**Rattus norvegicus Secreted frizzled-related protein 1 (Sfrp1)**

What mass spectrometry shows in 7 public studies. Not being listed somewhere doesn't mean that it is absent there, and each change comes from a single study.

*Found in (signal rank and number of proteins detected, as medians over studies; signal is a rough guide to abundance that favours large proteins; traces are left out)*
cardiomyocytes	rank 2000 of 4700 (2 studies, 1300 to 2700)
atrial cardiomyocytes	rank 2400 of 4400 (1 study)
cortical neurons	rank 2900 of 4700 (1 study)
neurointermediate lobe of pituitary	rank 4900 of 7800 (1 study)

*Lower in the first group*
angiotumoroid (tumor cells plus microvascular fragments) vs microvascular fragment spheroid — angiotumoroids of primary rat breast tumor cells co-cultured with adipose-derived microvascular fragments in low-attachment culture vs spheroids of rat adipose-derived microvascular fragments grown in low-attachment culture — quantified only in MVF spheroid (n=4)
Tbx18 transduction vs GFP transduction — neonatal rat ventricular myocytes in culture — 1.3-fold (n=5)